# Os05g0457700 protein (Os05g0457700), Oryza sativa [A0A0P0WNB9]

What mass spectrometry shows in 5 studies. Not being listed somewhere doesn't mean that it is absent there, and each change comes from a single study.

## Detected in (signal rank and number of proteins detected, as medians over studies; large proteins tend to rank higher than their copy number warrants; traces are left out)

- leaf; no. 3100 of 7700 (4 studies, 2600 to 4200)
- seed; no. 2900 of 6000 (1 study)
- seedling; no. 2600 of 4200 (1 study)